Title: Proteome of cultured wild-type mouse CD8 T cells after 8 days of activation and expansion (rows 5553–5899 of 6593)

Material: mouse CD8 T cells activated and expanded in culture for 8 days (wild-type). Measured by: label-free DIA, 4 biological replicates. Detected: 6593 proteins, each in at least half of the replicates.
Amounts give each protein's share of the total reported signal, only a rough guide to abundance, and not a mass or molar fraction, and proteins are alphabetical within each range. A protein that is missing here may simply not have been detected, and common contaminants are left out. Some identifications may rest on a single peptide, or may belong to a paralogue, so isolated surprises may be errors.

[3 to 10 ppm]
symbol,accession,name
Acad10,Q8K370,Acyl-CoA dehydrogenase family member 10
Adgrg5,Q3V3Z3,Adhesion G-protein coupled receptor G5
Aen,Q9CZI9,Apoptosis-enhancing nuclease
Alg1,Q921Q3,Chitobiosyldiphosphodolichol beta-mannosyltransferase
Alg2,Q9DBE8,"Alpha-1,3/1,6-mannosyltransferase ALG2"
Ankrd46,Q8BTZ5,Ankyrin repeat domain-containing protein 46
Ankrd54,Q91WK7,Ankyrin repeat domain-containing protein 54
Ap4e1,Q80V94,AP-4 complex subunit epsilon-1
Ap4m1,Q9JKC7,AP-4 complex subunit mu-1
Ap5z1,Q3U829,AP-5 complex subunit zeta-1
Aplf,Q9D842,Aprataxin and PNK-like factor
Appl2,Q8K3G9,DCC-interacting protein 13-beta
Atf2,P16951,Cyclic AMP-dependent transcription factor ATF-2
Aurka,P97477,Aurora kinase A
Baiap2,Q8BKX1,BAR/IMD domain-containing adapter protein 2
Bet1,O35623,BET1 homolog
Bfar,Q8R079,Bifunctional apoptosis regulator
Ccny,Q8BGU5,Cyclin-Y
Cd72,P21855,B-cell differentiation antigen CD72
Cenpk,Q9ESN5,Centromere protein K
Cep41,Q99NF3,Centrosomal protein of 41 kDa
Cnrip1,Q5M8N0,CB1 cannabinoid receptor-interacting protein 1
Coq8b,Q566J8,"Atypical kinase COQ8B, mitochondrial"
Cox7a2l,Q61387,"Cytochrome c oxidase subunit 7A2-like, mitochondrial"
Crtc1,Q68ED7,CREB-regulated transcription coactivator 1
Dapk3,O54784,Death-associated protein kinase 3
Dhdh,Q9DBB8,"Trans-1,2-dihydrobenzene-1,2-diol dehydrogenase"
Ecd,Q9CS74,Protein ecdysoneless homolog
Ehhadh,Q9DBM2,Peroxisomal bifunctional enzyme
Elmod2,Q8BGF6,ELMO domain-containing protein 2
Enpp4,Q8BTJ4,Bis(5'-adenosyl)-triphosphatase enpp4
Eogt,Q8BYW9,EGF domain-specific O-linked N-acetylglucosamine transferase
Epg5,Q80TA9,Ectopic P granules protein 5 homolog
Eurl,Q9D7G4,Protein EURL homolog
Fars2,Q99M01,"Phenylalanine--tRNA ligase, mitochondrial"
Fbxw11,Q5SRY7,F-box/WD repeat-containing protein 11
G6pc3,Q6NSQ9,Glucose-6-phosphatase 3
Gcsh,Q91WK5,"Glycine cleavage system H protein, mitochondrial"
Hacl1,Q9QXE0,2-hydroxyacyl-CoA lyase 1
Hmces,Q8R1M0,Abasic site processing protein HMCES
Ifih1,Q8R5F7,Interferon-induced helicase C domain-containing protein 1
Ift25,Q9D6H2,Intraflagellar transport protein 25 homolog
Inpp4a,Q9EPW0,Inositol polyphosphate-4-phosphatase type I A
Ipo13,Q8K0C1,Importin-13
Kcnn4,O89109,Intermediate conductance calcium-activated potassium channel protein 4
Lrrc41,Q8K1C9,Leucine-rich repeat-containing protein 41
Mafk,Q61827,Transcription factor MafK
Map3k8,Q07174,Mitogen-activated protein kinase kinase kinase 8
Mast3,Q3U214,Microtubule-associated serine/threonine-protein kinase 3
Mfsd5,Q921Y4,Molybdate-anion transporter
Mindy1,Q76LS9,Ubiquitin carboxyl-terminal hydrolase MINDY-1
Mlxip,Q2VPU4,MLX-interacting protein
Mospd2,Q9CWP6,Motile sperm domain-containing protein 2
Mppe1,Q80XL7,Metallophosphoesterase 1
Mrpl32,Q9DCI9,Large ribosomal subunit protein bL32m
Mrtfa,Q8K4J6,Myocardin-related transcription factor A
Mutyh,Q99P21,Adenine DNA glycosylase
Myo7a,P97479,Unconventional myosin-VIIa
Neil1,Q8K4Q6,Endonuclease 8-like 1
Nisch,Q80TM9,Nischarin
Notch2,O35516,Neurogenic locus notch homolog protein 2
Nsd1,O88491,"Histone-lysine N-methyltransferase, H3 lysine-36 specific"
P2ry10,Q8BFU7,Putative P2Y purinoceptor 10
Pecam1,Q08481,Platelet endothelial cell adhesion molecule
Phka2,Q8BWJ3,"Phosphorylase b kinase regulatory subunit alpha, liver isoform"
Phkg2,Q9DB30,"Phosphorylase b kinase gamma catalytic chain, liver/testis isoform"
Pik3cb,Q8BTI9,"Phosphatidylinositol 4,5-bisphosphate 3-kinase catalytic subunit beta isoform"
Pip4p2,Q9CZX7,"Type 2 phosphatidylinositol 4,5-bisphosphate 4-phosphatase"
Plod2,Q9R0B9,"Procollagen-lysine,2-oxoglutarate 5-dioxygenase 2"
Polk,Q9QUG2,DNA polymerase kappa
Pop7,Q9DCH2,Ribonuclease P protein subunit p20
Psen2,Q61144,Presenilin-2
Ptpn4,Q9WU22,Tyrosine-protein phosphatase non-receptor type 4
Pygl/Pygm,Q9ET01,"Glycogen phosphorylase, liver form"
Q8VE95,Q8VE95,UPF0598 protein C8orf82 homolog
Qsox2,Q3TMX7,Sulfhydryl oxidase 2
Rab23,P35288,Ras-related protein Rab-23
Ralgapa2/Rpl26,A3KGS3,Ral GTPase-activating protein subunit alpha-2
Rnf138,Q9CQE0,E3 ubiquitin-protein ligase RNF138
Rnf7,Q9WTZ1,RING-box protein 2
Rttn,Q8R4Y8,Rotatin
Sh3bp4,Q921I6,SH3 domain-binding protein 4
Sin3b,Q62141,Paired amphipathic helix protein Sin3b
Slc25a45,Q8CFJ7,Solute carrier family 25 member 45
Slc39a6,Q8C145,Zinc transporter ZIP6
Slc39a7,Q31125,Zinc transporter SLC39A7
Slfn9,B1ARD6,Schlafen family member 9
Snrnp35,Q9D384,U11/U12 small nuclear ribonucleoprotein 35 kDa protein
Srd5a3,Q9WUP4,Polyprenal reductase
Srebf2,Q3U1N2,Sterol regulatory element-binding protein 2
Ssh3,Q8K330,Protein phosphatase Slingshot homolog 3
St14,P56677,Suppressor of tumorigenicity 14 protein homolog
Taf3,Q5HZG4,Transcription initiation factor TFIID subunit 3
Timm10b,Q9WV96,Mitochondrial import inner membrane translocase subunit Tim10 B
Traf5,P70191,TNF receptor-associated factor 5
Trim11,Q99PQ2,E3 ubiquitin-protein ligase TRIM11
Tsc1,Q9EP53,Hamartin
Tsen2,Q6P7W5,tRNA-splicing endonuclease subunit Sen2
Tubb2b,Q9CWF2,Tubulin beta-2B chain
Txnl4a,P83877,Thioredoxin-like protein 4A
Uba52,P62984,Ubiquitin-ribosomal protein eL40 fusion protein
Ubash3b,Q8BGG7,Ubiquitin-associated and SH3 domain-containing protein B
Ulk1,O70405,Serine/threonine-protein kinase ULK1
Uqcc1,Q9CWU6,Ubiquinol-cytochrome c reductase complex assembly factor 1
Usp34,Q6ZQ93,Ubiquitin carboxyl-terminal hydrolase 34
Xrcc4,Q924T3,DNA repair protein XRCC4
Yipf6,Q8BR70,Protein YIPF6
Zc3h10,Q8R205,Zinc finger CCCH domain-containing protein 10
Zdhhc21,Q9D270,Palmitoyltransferase ZDHHC21
Zfp14,P10755,Zinc finger protein 14

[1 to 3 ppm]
gene_name,accession,protein
Aagab,Q8R2R3,Alpha- and gamma-adaptin-binding protein p34
Aasdhppt,Q9CQF6,L-aminoadipate-semialdehyde dehydrogenase-phosphopantetheinyl transferase
Abcc4,E9Q236,ATP-binding cassette sub-family C member 4
Abhd15,Q5F2F2,Protein ABHD15
Adat1,Q9JHI2,tRNA-specific adenosine deaminase 1
Adat3,Q6PAT0,Probable inactive tRNA-specific adenosine deaminase-like protein 3
Aff4,Q9ESC8,AF4/FMR2 family member 4
Agpat2,Q8K3K7,1-acyl-sn-glycerol-3-phosphate acyltransferase beta
Alkbh2,Q6P6J4,DNA oxidative demethylase ALKBH2
Ambra1,A2AH22,Activating molecule in BECN1-regulated autophagy protein 1
Anln,Q8K298,Anillin
Ap4b1,Q9WV76,AP-4 complex subunit beta-1
Aptx,Q7TQC5,Aprataxin
Arfgap3,Q9D8S3,ADP-ribosylation factor GTPase-activating protein 3
Arl5c/Arl5a,Q6P068,ADP-ribosylation factor-like protein 5C
Asb3,Q9WV72,Ankyrin repeat and SOCS box protein 3
Atcay,Q8BHE3,Caytaxin
Atg4b,Q8BGE6,Cysteine protease ATG4B
Atp9b,P98195,Probable phospholipid-transporting ATPase IIB
Aurkaip1,Q9DCJ7,Small ribosomal subunit protein mS38
Azi2,Q9QYP6,5-azacytidine-induced protein 2
B1ARW8,B1ARW8,Uncharacterized protein C1orf122 homolog
Bap1,Q99PU7,Ubiquitin carboxyl-terminal hydrolase BAP1
Bnip3l,Q9Z2F7,BCL2/adenovirus E1B 19 kDa protein-interacting protein 3-like
Borcs5,Q9D920,BLOC-1-related complex subunit 5
Brms1,Q99N20,Breast cancer metastasis-suppressor 1 homolog
Btd,Q8CIF4,Biotinidase
Ca2,P00920,Carbonic anhydrase 2
Cand2,Q6ZQ73,Cullin-associated NEDD8-dissociated protein 2
Cant1,Q8VCF1,Soluble calcium-activated nucleotidase 1
Ccdc117,Q6PB51,Coiled-coil domain-containing protein 117
Ccdc91,Q9D8L5,Coiled-coil domain-containing protein 91
Cd244,Q07763,Natural killer cell receptor 2B4
Cd38,P56528,ADP-ribosyl cyclase/cyclic ADP-ribose hydrolase 1
Cdc20,Q9JJ66,Cell division cycle protein 20 homolog
Cdca3,Q99M54,Cell division cycle-associated protein 3
Cdk5rap2,Q8K389,CDK5 regulatory subunit-associated protein 2
Cep128,Q8BI22,Centrosomal protein of 128 kDa
Cep131,Q62036,Centrosomal protein of 131 kDa
Cep135,Q6P5D4,Centrosomal protein of 135 kDa
Cep350,E9Q309,Centrosome-associated protein 350
Cfap54,Q8C6S9,Cilia- and flagella-associated protein 54
Cfb,P04186,Complement factor B
Clcn4,Q61418,H(+)/Cl(-) exchange transporter 4
Clk4,O35493,Dual specificity protein kinase CLK4
Clspn,Q80YR7,Claspin
Cnnm3,Q32NY4,Metal transporter CNNM3
Cnot4,Q8BT14,CCR4-NOT transcription complex subunit 4
Cnot6,Q8K3P5,CCR4-NOT transcription complex subunit 6
Cntrob,Q8CB62,Centrobin
Cox10,Q8CFY5,"Protoheme IX farnesyltransferase, mitochondrial"
Cpne2,P59108,Copine-2
Cryz,P47199,Quinone oxidoreductase
Cuedc2,Q9CXX9,CUE domain-containing protein 2
Dag1,Q62165,Dystroglycan 1
Ddah2,Q99LD8,Putative hydrolase DDAH2
Ddx11,Q6AXC6,ATP-dependent DNA helicase DDX11
Dennd1a,Q8K382,DENN domain-containing protein 1A
Dhx40,Q6PE54,Probable ATP-dependent RNA helicase DHX40
Dnajc17,Q91WT4,DnaJ homolog subfamily C member 17
Dock5,B2RY04,Dedicator of cytokinesis protein 5
Dop1b,Q3UHQ6,Protein DOP1B
Dph1,Q5NCQ5,2-(3-amino-3-carboxypropyl)histidine synthase subunit 1
Dtx3,Q80V91,Probable E3 ubiquitin-protein ligase DTX3
Dus2,Q9D7B1,tRNA-dihydrouridine(20) synthase [NAD(P)+]-like
Dusp12,Q9D0T2,Dual specificity protein phosphatase 12
Dvl1/Dvl2,P51141,Segment polarity protein dishevelled homolog DVL-1
Enah,Q03173,Protein enabled homolog
Entpd6,Q3U0P5,Ectonucleoside triphosphate diphosphohydrolase 6
Ephx1,Q9D379,Epoxide hydrolase 1
Ercc4,Q9QZD4,DNA repair endonuclease XPF
Esco1,Q69Z69,N-acetyltransferase ESCO1
F2r,P30558,Proteinase-activated receptor 1
Fads2,Q9Z0R9,Acyl-CoA 6-desaturase
Fam118a,Q91YN1,Protein FAM118A
Fam193b,Q3U2K0,Protein FAM193B
Fbxl3,Q8C4V4,F-box/LRR-repeat protein 3
Fcer1g,P20491,High affinity immunoglobulin epsilon receptor subunit gamma
Filip1l,Q6P6L0,Filamin A-interacting protein 1-like
Flcn,Q8QZS3,Folliculin
Fyco1,Q8VDC1,FYVE and coiled-coil domain-containing protein 1
Galnt4/Galnt2,O08832,Polypeptide N-acetylgalactosaminyltransferase 4
Gatb,Q99JT1,"Glutamyl-tRNA(Gln) amidotransferase subunit B, mitochondrial"
Gfod1,Q3UHD2,Glucose-fructose oxidoreductase domain-containing protein 1
Ggact,Q923B0,Gamma-glutamylaminecyclotransferase
Gid4,Q9CPY6,Glucose-induced degradation protein 4 homolog
Gpr89,Q8BS95,Golgi pH regulator
Gstm1,P10649,Glutathione S-transferase Mu 1
Gtpbp2,Q3UJK4,GTP-binding protein 2
Gtpbp3,Q923K4,"5-taurinomethyluridine-[tRNA] synthase subunit GTPB3, mitochondrial"
Herpud2,Q9JJC9,Homocysteine-responsive endoplasmic reticulum-resident ubiquitin-like domain member 2 protein
Hgfac,Q9R098,Hepatocyte growth factor activator serine protease
Hint3,Q9CPS6,Adenosine 5'-monophosphoramidase HINT3
Hivep2,Q3UHF7,Transcription factor HIVEP2
Hmg20b,Q9Z104,SWI/SNF-related matrix-associated actin-dependent regulator of chromatin subfamily E member 1-related
Iba57,Q8CAK1,"Iron-sulfur cluster assembly factor IBA57, mitochondrial"
Ibtk,Q6ZPR6,Inhibitor of Bruton tyrosine kinase
Il12rb1,Q60837,Interleukin-12 receptor subunit beta-1
Il17ra,Q60943,Interleukin-17 receptor A
Ing4,Q8C0D7,Inhibitor of growth protein 4
Inip,Q3TXT3,SOSS complex subunit C
Itsn1/Itsn2,Q9Z0R4,Intersectin-1
Kansl2,Q8BQR4,KAT8 regulatory NSL complex subunit 2
Kat14,Q8CID0,Cysteine-rich protein 2-binding protein
Kcmf1,Q80UY2,E3 ubiquitin-protein ligase KCMF1
Kif13a,Q9EQW7,Kinesin-like protein KIF13A
Kif14,L0N7N1,Kinesin-like protein KIF14
Klc2,O88448,Kinesin light chain 2
Klhl42,Q8BFQ9,Kelch-like protein 42
Kmt5a,Q2YDW7,N-lysine methyltransferase KMT5A
Ksr1,Q61097,Kinase suppressor of Ras 1
Kyat1,Q8BTY1,Kynurenine--oxoglutarate transaminase 1
Leprotl1,Q9CQ74,Leptin receptor overlapping transcript-like 1
Lin37,Q9D8N6,Protein lin-37 homolog
Lmbrd2,Q8C561,G-protein coupled receptor-associated protein LMBRD2
Lmf1,Q3U3R4,Lipase maturation factor 1
Lrrk1,Q3UHC2,Leucine-rich repeat serine/threonine-protein kinase 1
Lsm10,Q8QZX5,U7 snRNA-associated Sm-like protein LSm10
Ltb,P41155,Lymphotoxin-beta
Ltk/Mapk7,P08923,Leukocyte tyrosine kinase receptor
Lum,P51885,Lumican
Luzp1,Q8R4U7,Leucine zipper protein 1
Malsu1,Q9CWV0,Mitochondrial assembly of ribosomal large subunit protein 1
Mapda,Q80SY6,N6-Methyl-AMP deaminase
Mapkap1,Q8BKH7,Target of rapamycin complex 2 subunit MAPKAP1
Mbtd1,Q6P5G3,MBT domain-containing protein 1
Mcm9,Q2KHI9,DNA helicase MCM9
Mcoln3,Q8R4F0,Mucolipin-3
Med11,Q9D8C6,Mediator of RNA polymerase II transcription subunit 11
Med26,Q7TN02,Mediator of RNA polymerase II transcription subunit 26
Med7,Q9CZB6,Mediator of RNA polymerase II transcription subunit 7
Mettl15,Q9DCL4,12S rRNA N(4)-cytidine methyltransferase METTL15
Mib2,Q8R516,E3 ubiquitin-protein ligase MIB2
Micall1,Q8BGT6,MICAL-like protein 1
Micu1,Q8VCX5,"Calcium uptake protein 1, mitochondrial"
Mkrn1,Q9QXP6,E3 ubiquitin-protein ligase makorin-1
Mrm1,Q99J25,"rRNA methyltransferase 1, mitochondrial"
Mrpl34,Q99N91,Large ribosomal subunit protein bL34m
Mtif3,Q9CZD5,"Translation initiation factor IF-3, mitochondrial"
Mtnd5,P03921,NADH-ubiquinone oxidoreductase chain 5
Mtr,A6H5Y3,Methionine synthase
Mtrr,Q8C1A3,Methionine synthase reductase
Mysm1,Q69Z66,Deubiquitinase MYSM1
Nadsyn1,Q711T7,Glutamine-dependent NAD(+) synthetase
Nbr1,P97432,Next to BRCA1 gene 1 protein
Nepro,Q8R2U2,Nucleolus and neural progenitor protein
Nipal3,Q8BGN5,NIPA-like protein 3
Numbl,O08919,Numb-like protein
Obi1,Q8K2Y0,ORC ubiquitin ligase 1
Oxr1,Q4KMM3,Oxidation resistance protein 1
Pacsin1,Q61644,Protein kinase C and casein kinase substrate in neurons protein 1
Palm,Q9Z0P4,Paralemmin-1
Panx1,Q9JIP4,Pannexin-1
Parl,Q5XJY4,"Presenilin-associated rhomboid-like protein, mitochondrial"
Pctp,P53808,Phosphatidylcholine transfer protein
Pdcd7,Q9WTY1,Programmed cell death protein 7
Pde6d,O55057,"Retinal rod rhodopsin-sensitive cGMP 3',5'-cyclic phosphodiesterase subunit delta"
Pet100,P0DJE0,"Protein PET100 homolog, mitochondrial"
Pfn2,Q9JJV2,Profilin-2
Phaf1,Q922R1,Phagosome assembly factor 1
Phf10,Q9D8M7,PHD finger protein 10
Pigb,Q9JJQ0,"GPI alpha-1,2-mannosyltransferase 3"
Pik3c2a,Q61194,Phosphatidylinositol 4-phosphate 3-kinase C2 domain-containing subunit alpha
Pik3ip1,Q7TMJ8,Phosphoinositide-3-kinase-interacting protein 1
Pip5k1a,P70182,Phosphatidylinositol 4-phosphate 5-kinase type-1 alpha
Pknox1,O70477,Homeobox protein PKNOX1
Plxnb2,B2RXS4,Plexin-B2
Poli,Q6R3M4,DNA polymerase iota
Polrmt,Q8BKF1,"DNA-directed RNA polymerase, mitochondrial"
Ppp3r1,Q63810,Calcineurin subunit B type 1
Prkra,Q9WTX2,Interferon-inducible double-stranded RNA-dependent protein kinase activator A
Pros1,Q08761,Vitamin K-dependent protein S
Ptcd1,Q8C2E4,"Pentatricopeptide repeat-containing protein 1, mitochondrial"
Pter,Q60866,N-acetyltaurine hydrolase
Ptprq,P0C5E4,Phosphatidylinositol phosphatase PTPRQ
Q5XFZ0,Q5XFZ0,UPF0711 protein C18orf21 homolog
Q8BGC1,Q8BGC1,UPF0489 protein C5orf22 homolog
Q8BN57,Q8BN57,Protein C3orf33 homolog
Q91WE4,Q91WE4,UPF0729 protein C18orf32 homolog
R3hcc1l,Q8BJM3,Coiled-coil domain-containing protein R3HCC1L
Ralbp1,Q62172,RalA-binding protein 1
Rasgrp1,Q9Z1S3,RAS guanyl-releasing protein 1
Rbfa,Q6P3B9,"Putative ribosome-binding factor A, mitochondrial"
Rbm4b,Q8VE92,RNA-binding protein 4B
Rc3h2,P0C090,Roquin-2
Rgp1,Q8BHT7,RAB6A-GEF complex partner protein 2
Rinl,Q80UW3,Ras and Rab interactor-like protein
Rnf214,Q8BFU3,RING finger protein 214
Rrp36,Q3UFY0,Ribosomal RNA processing protein 36 homolog
Scarb1,Q61009,Scavenger receptor class B member 1
Scnm1,Q8K136,Sodium channel modifier 1
Sdhaf1,Q3U276,"Succinate dehydrogenase assembly factor 1, mitochondrial"
Sec14l1,A8Y5H7,SEC14-like protein 1
Sirt6,P59941,NAD-dependent protein deacylase sirtuin-6
Slamf6,Q9ET39,SLAM family member 6
Slc2a3,P32037,"Solute carrier family 2, facilitated glucose transporter member 3"
Slc39a10,Q6P5F6,Zinc transporter ZIP10
Slc9a1,Q61165,Sodium/hydrogen exchanger 1
Smpdl3b,P58242,Acid sphingomyelinase-like phosphodiesterase 3b
Snap47,Q8R570,Synaptosomal-associated protein 47
Socs2,O35717,Suppressor of cytokine signaling 2
Spice1,Q8C804,Spindle and centriole-associated protein 1
Sqor,Q9R112,"Sulfide:quinone oxidoreductase, mitochondrial"
Srek1ip1,Q4V9W2,Protein SREK1IP1
Stard4,Q99JV5,StAR-related lipid transfer protein 4
Stk11ip,Q3TAA7,Serine/threonine-protein kinase 11-interacting protein
Ston2,Q8BZ60,Stonin-2
Sumo3,Q9Z172,Small ubiquitin-related modifier 3
Taf7,Q9R1C0,Transcription initiation factor TFIID subunit 7
Tank,P70347,TRAF family member-associated NF-kappa-B activator
Tc2n,Q91XT6,Tandem C2 domains nuclear protein
Tcf12,Q61286,Transcription factor 12
Tcf20,Q9EPQ8,Transcription factor 20
Tgfbr1,Q64729,TGF-beta receptor type-1
Tmem222,Q8BVA2,Transmembrane protein 222
Tnfrsf9,P20334,Tumor necrosis factor receptor superfamily member 9
Tomt,A1Y9I9,Transmembrane O-methyltransferase homolog
Tonsl,Q6NZL6,Tonsoku-like protein
Traf7,Q922B6,E3 ubiquitin-protein ligase TRAF7
Trim27,Q62158,Zinc finger protein RFP
Trim36,Q80WG7,E3 ubiquitin-protein ligase Trim36
Trio,Q0KL02,Triple functional domain protein
Ttl,P38585,Tubulin--tyrosine ligase
Ubn2,Q80WC1,Ubinuclein-2
Uevld,Q3U1V6,Ubiquitin-conjugating enzyme E2 variant 3
Wdr83,Q9DAJ4,WD repeat domain-containing protein 83
Wrap53,Q8VC51,Telomerase Cajal body protein 1
Zbtb33,Q8BN78,Transcriptional regulator Kaiso
Zbtb9,Q8CDC7,Zinc finger and BTB domain-containing protein 9
Zc3h12a,Q5D1E7,Endoribonuclease ZC3H12A
Zcrb1,Q9CZ96,Zinc finger CCHC-type and RNA-binding motif-containing protein 1
Zfp2,P08043,Zinc finger protein ZFP2
Zfp26/Zfp39,P10076,Zinc finger protein 26
Zhx2,Q8C0C0,Zinc fingers and homeoboxes protein 2
Zmym3,Q9JLM4,Zinc finger MYM-type protein 3
Znf740,Q6NZQ6,Zinc finger protein 740
Znf771,Q8BJ90,Zinc finger protein 771